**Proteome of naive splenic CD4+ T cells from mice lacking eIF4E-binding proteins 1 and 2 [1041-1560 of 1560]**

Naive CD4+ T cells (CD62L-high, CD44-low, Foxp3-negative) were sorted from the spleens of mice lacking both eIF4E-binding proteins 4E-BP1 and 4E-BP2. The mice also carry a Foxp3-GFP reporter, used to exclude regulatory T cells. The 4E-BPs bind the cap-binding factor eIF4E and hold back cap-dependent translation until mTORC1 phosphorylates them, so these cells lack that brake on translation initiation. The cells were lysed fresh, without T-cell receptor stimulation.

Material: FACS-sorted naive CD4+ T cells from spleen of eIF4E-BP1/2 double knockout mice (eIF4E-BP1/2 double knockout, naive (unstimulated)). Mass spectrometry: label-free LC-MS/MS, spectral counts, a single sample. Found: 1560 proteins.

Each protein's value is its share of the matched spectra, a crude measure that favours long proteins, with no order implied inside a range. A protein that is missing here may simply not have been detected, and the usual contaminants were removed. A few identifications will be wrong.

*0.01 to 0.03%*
- Aars1
- Abcf2
- Abraxas2
- Acad9
- Acads
- Acat2
- Acsf2
- Acyp1
- Ada
- Adgre5
- Adprs
- Afg3l2
- Agap2
- Ago2
- Ahctf1
- Ahcyl2
- Aifm1
- Aimp1
- Aimp2
- Ak2
- Ak3
- Akap8
- Akr7a2
- Aldh18a1
- Aldh3a2
- Anxa2
- Ap3b1
- Ap3d1
- Apool
- Appl1
- Arf5
- Arhgap15
- Arhgap30
- Arhgef2
- Armc8
- Arrb1
- Ash2l
- Asl
- Aspscr1
- Asrgl1
- Atad3a
- Atg3
- Atg5
- Atp1b1
- Atp1b3
- Atp2a2
- Atp5f1e
- Atp5me
- Atp5pf
- Atp6v1c1
- B2m
- B4galnt1
- Bag6
- Banf1
- Bcap31
- Bcl11b
- Bcl2
- Bcl2l13
- Blmh
- Brcc3
- Brd2
- Bud31
- Camk2d
- Camk4
- Capg
- Casp6
- Cc2d1b
- Ccdc22
- Cd3d
- Cd47
- Cdk11b
- Cdv3
- Cggbp1
- Chchd2
- Chchd3
- Cherp
- Chmp1a
- Chtop
- Cirbp
- Cmpk2
- Cmtr1
- Cnbp
- Cnot9
- Copb2
- Cops5
- Cops8
- Cox5a
- Cox6c
- Cox7a2l
- Cpne3
- Cpsf1
- Cpsf2
- Cpsf3
- Cpsf6
- Cpsf7
- Crebbp
- Crip1
- Crnkl1
- Csrp1
- Cstf3
- Ctbp1
- Ctcf
- Ctse
- Ctss
- Ctu2
- Cyb5b
- Cyb5r3
- Cybc1
- Cyc1
- Cyria
- Cyth4
- Dazap1
- Dbt
- Dctn1
- Dctn2
- Ddi2
- Ddost
- Ddrgk1
- Ddx18
- Ddx6
- Dffa
- Dffb
- Dido1
- Dnaja1
- Dnajb11
- Dnajb6
- Dnajc2
- Dnttip2
- Dock10
- Dpm1
- Dpp9
- Dpy30
- Drap1
- Drg1
- Drg2
- Dtx3l
- Dync1i2
- Dynll2
- Dynlt1
- Eci1
- Ecpas
- Edf1
- Eefsec
- Efl1
- Eif1ax
- Eif1b
- Eif2a
- Eif3h
- Eif3i
- Eif3j1
- Eif4a2
- Eif4h
- Eif5b
- Eif6
- Elac2
- Elf1
- Elob
- Eml4
- Epsti1
- Erh
- Erp44
- Ets1
- Exosc10
- Exosc4
- Exosc5
- Fabp5
- Fadd
- Faf2
- Fam107b
- FAM120A
- Fam98b
- Fip1l1
- Fkbp15
- Fkbp5
- Fli1
- Fmr1
- Fth1
- Fto
- G3bp2
- Gabpa
- Galk1
- Gar1
- Gatad2a
- Gbp9
- Get3
- Gfpt1
- Glod4
- Glrx3
- Gmfb
- Gmip
- Gnl3
- Gpd1l
- Gps1
- Grhpr
- Grk6
- Grpel1
- Gspt1
- Gtf2b
- Gtf2f1
- Gtpbp4
- H2-K1
- H2-Q7
- Hacd3
- Hdac1
- Hdgfl2
- Hexa
- Hexb
- Hibadh
- Hint1
- Hmga1
- Hmgcl
- Hmox2
- Hnrnph2
- Hnrnpll
- Hpcal1
- Hsd17b12
- Hsd17b8
- Htatsf1
- Iah1
- Ide
- Idh1
- Ifi47
- Ifit1
- Ikbkb
- Ints4
- Ipo4
- Ipo7
- Isyna1
- Itpr2
- Itprip
- Iws1
- Kat7
- Kdm3b
- Kif2a
- Lap3
- Larp1
- Larp7
- Lars1
- Lgals1
- Lgals9
- Limd2
- Lman2
- Lrrc59
- Lrrc8c
- Lsm14a
- Lsm2
- Lsm4
- Lsm6
- Lsm8
- Ly75
- Lzic
- M6pr
- Macroh2a1
- Madd
- Magohb
- Man2c1
- Manba
- Map1s
- Mapk3
- Mark2
- Mars1
- Mavs
- Mcl1
- Mcm2
- Mettl26
- Mfap1a
- Mob1a
- Mob4
- Mrto4
- Msh6
- Msra
- Mta1
- Mtarc2
- Mtch2
- Mtdh
- Mtrex
- Myo9b
- Nae1
- Nampt
- Nap1l1
- Napg
- Nat10
- Nceh1
- Nck1
- Ncoa3
- Ncoa5
- Ndrg3
- Ndufa5
- Ndufa7
- Ndufa8
- Ndufs2
- Ndufs4
- Ndufv2
- Nedd8
- Nelfcd
- Nipsnap2
- Nmt1
- Nnt
- Nol7
- Nolc1
- Nrbp1
- Nsd3
- Nt5dc1
- Nudt16l1
- Nup35
- Nup50
- Nup54
- Nup62
- Nutf2
- Nxf1
- Oat
- Ociad1
- Ogt
- Pabpn1
- Pacsin1
- Paf1
- Pbdc1
- Pbrm1
- Pcca
- Pccb
- Pck2
- Pcnp
- Pdap1
- Pdcd11
- Pdcd6
- Pdha1
- Pdlim2
- Pdlim5
- Pelp1
- Pfkl
- Pgam5
- Pgp
- Pgrmc2
- Phpt1
- Picalm
- Plcg1
- Plekho2
- Plpbp
- Pnp
- Polr2c
- Por
- Ppih
- Ppm1b
- Ppm1f
- Ppme1
- Ppp1cb
- Ppp1r12a
- Ppp1r9b
- Ppp2r2a
- Ppp4r3a
- Ppp5c
- Ppp6c
- Prkag1
- Prp4k
- Prpf38b
- Psat1
- Psmb9
- Psmd14
- Psmd8
- Psmf1
- Pspc1
- Psph
- Ptma
- Ptpn1
- Ptpn11
- Ptpn18
- Ptprcap
- Ptrh2
- Pycr2
- Qars1
- Rab14
- Rab1b
- Rab27a
- Rab5a
- Rab8a
- Rab8b
- Rac1
- Rad23a
- Raly
- Ranbp1
- Ranbp3
- Rassf5
- Rbm10
- Rbm17
- Rbm27
- Rbm28
- Rbm5
- Rcn2
- Rcsd1
- Rela
- Riox2
- Rnf40
- Rngtt
- Rpa3
- Rpe
- Rpl11
- Rpl18a
- Rpl19
- Rpl22
- Rpl29
- Rpl32
- Rpl34
- Rpl35
- Rpl35a
- Rpl36a
- Rprd2
- Rps12
- Rps21
- Rps23
- Rps26
- Rps27
- Rps28
- Rps6ka1
- Rrp12
- Rsu1
- Rtcb
- Rtf1
- S100a13
- Sacm1l
- Safb2
- Sap18
- Sar1a
- Sbf1
- Scp2
- Sdr39u1
- Sec11a
- Sec23ip
- Septin11
- Septin2
- Sf3b6
- Sfxn1
- Sgta
- Sh3gl1
- Sh3glb2
- Sirt7
- Skap1
- Skp1
- Slc25a20
- Slc44a2
- Sltm
- Smarca4
- Smndc1
- Snap29
- Snrpb
- Snrpg
- Snw1
- Snx1
- Snx6
- Spcs2
- Spcs3
- Sqor
- Srm
- Srp14
- Srprb
- Srrm1
- Srsf4
- Srsf5
- Ssr1
- Stat6
- Stk24
- Stk38
- Stoml2
- Strn4
- Stt3b
- Stxbp2
- Sugt1
- Sumo2
- Suox
- Surf4
- Surf6
- Tdrp
- Tecpr1
- Tecr
- Thoc2
- Tial1
- Timm50
- Tiprl
- Tmed9
- Tmem43
- Tmx3
- Tnpo2
- Toe1
- Tpd52
- Tpd52l2
- Tradd
- Trim25
- Trim33
- Tsc22d4
- Tsfm
- Tsg101
- Tsnax
- Tsr1
- Txn
- Txndc17
- Uba3
- Ubap2l
- Ube2m
- Ubr4
- Ubxn7
- Ugp2
- Umps
- Usp47
- Utp18
- Vapa
- Vps26b
- Wasf2
- Wdr12
- Wdr5
- Wtap
- Xpnpep1
- Xpo5
- Xrcc6
- Yars1
- Ykt6
- Zbp1
- Zc3h15
- Zfr
- Znf512
- Znf638
- Zyx